== Plasma proteome changes in Stabilin-2 knockout mice ==

Stabilin-2 is a scavenger receptor of liver sinusoidal endothelial cells that clears hyaluronan and many other circulating molecules from the blood. Plasma from mice lacking Stabilin-2 was compared with plasma from wild-type mice. Loss of the receptor can let its ligands accumulate, and it can also indirectly alter other plasma proteins.

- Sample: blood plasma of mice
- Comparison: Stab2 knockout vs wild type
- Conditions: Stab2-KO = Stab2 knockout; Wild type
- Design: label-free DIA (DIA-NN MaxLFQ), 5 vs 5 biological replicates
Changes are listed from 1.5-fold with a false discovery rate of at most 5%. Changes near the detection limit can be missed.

Of 328 proteins compared, 16 were higher and 22 lower in “Stab2-KO” than in “Wild type”.

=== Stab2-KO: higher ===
- P01654 (Ig kappa chain V-III region PC 2880/PC 1229) | 2.8-fold, 4/4 agree, q=0.03
- Nucb1 (Nucleobindin-1) [Q02819] | 2.5-fold, 5/5 agree, q=0.01
- Reln (Reelin) [Q60841] | 2.5-fold, 5/5 agree, q=0.001
- Prdx2 (Peroxiredoxin-2) [Q61171] | 2.2-fold, 5/5 agree, q=0.02
- Serpina7 (Thyroxine-binding globulin) [P61939] | 2.2-fold, 5/5 agree, q=0.01
- Hbb-b1 (Hemoglobin subunit beta-1) [P02088] | 2.1-fold, 5/5 agree, q=0.01
- Serpina6 (Corticosteroid-binding globulin) [Q06770] | 2.1-fold, 5/5 agree, q=0.01
- Ighg1 (Ig gamma-1 chain C region secreted form) [P01868] | 2-fold, 5/5 agree, q=0.02
- P01786 (Ig heavy chain V region MOPC 47A) | 2-fold, 5/5 agree, q=0.04
- P01630 (Ig kappa chain V-II region 7S34.1) | 2-fold, 5/5 agree, q=0.02
- P01660 (Ig kappa chain V-III region PC 3741/TEPC 111) | 1.8-fold, 5/5 agree, q=0.02
- Apoa2 (Apolipoprotein A-II) [P09813] | 1.7-fold, 5/5 agree, q=0.01
- Itih3 (Inter-alpha-trypsin inhibitor heavy chain H3) [Q61704] | 1.7-fold, 5/5 agree, q=0.001
- Hba (Hemoglobin subunit alpha) [P01942] | 1.7-fold, 5/5 agree, q=0.03
- Angptl3 (Angiopoietin-related protein 3) [Q9R182] | 1.5-fold, 5/5 agree, q=0.02

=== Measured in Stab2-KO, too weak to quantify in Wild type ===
- Vnn1 (Pantetheinase) [Q9Z0K8] | 5/5 replicates

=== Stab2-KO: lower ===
- Hp (Haptoglobin) [Q61646] | 29-fold, 5/5 agree, q=0.002
- Igfbp3 (Insulin-like growth factor-binding protein 3) [P47878] | 6.1-fold, 5/5 agree, q=0.002
- Saa1 (Serum amyloid A-1 protein) [P05366] | 5.1-fold, 5/5 agree, q=0.04
- Fgl1 (Fibrinogen-like protein 1) [Q71KU9] | 4.4-fold, 3/3 agree, q=0.04
- Vwf (von Willebrand factor) [Q8CIZ8] | 3.3-fold, 5/5 agree, q=0.05
- Amy2a5 (Pancreatic alpha-amylase 2a5) [P00688] | 3-fold, 5/5 agree, q=0.02
- Mmp2 (72 kDa type IV collagenase) [P33434] | 2.7-fold, 5/5 agree, q=0.003
- Psmb1 (Proteasome subunit beta type-1) [O09061] | 2.5-fold, 3/3 agree, q=0.02
- Igfbp2 (Insulin-like growth factor-binding protein 2) [P47877] | 2.4-fold, 5/5 agree, q=0.02
- Mup20 (Major urinary protein 20) [Q5FW60] | 2.2-fold, 5/5 agree, q=0.02
- Ltf (Lactotransferrin) [P08071] | 2-fold, 5/5 agree, q=0.03
- Serpina1e (Alpha-1-antitrypsin 1-5) [Q00898] | 2-fold, 5/5 agree, q=0.001
- Vasn (Vasorin) [Q9CZT5] | 1.9-fold, 5/5 agree, q=0.05
- Hsp90b1 (Endoplasmin) [P08113] | 1.8-fold, 4/4 agree, q=0.01
- Ace (Angiotensin-converting enzyme) [P09470] | 1.7-fold, 5/5 agree, q=0.001
- Pkm (Pyruvate kinase PKM) [P52480] | 1.7-fold, 5/5 agree, q=0.02
- Mstn (Growth/differentiation factor 8) [O08689] | 1.5-fold, 5/5 agree, q=0.01
- Lcp1 (Plastin-2) [Q61233] | 1.5-fold, 5/5 agree, q=0.05
- Cdh1 (Cadherin-1) [P09803] | 1.5-fold, 5/5 agree, q=0.01
- Thbs4 (Thrombospondin-4) [Q9Z1T2] | 1.5-fold, 4/4 agree, q=0.02
- C9 (Complement component C9) [P06683] | 1.5-fold, 5/5 agree, q=0.01

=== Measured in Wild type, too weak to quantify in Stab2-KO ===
- Igfbp5 (Insulin-like growth factor-binding protein 5) [Q07079] | 5/5 replicates

Acute-phase proteins fall strongly in the knockout, especially haptoglobin and serum amyloid A-1. Reelin, a confirmed Stabilin ligand, rises. Hemoglobin chains and peroxiredoxin-2 are modestly higher in the knockout, which may partly reflect red cell lysis during sampling rather than receptor function.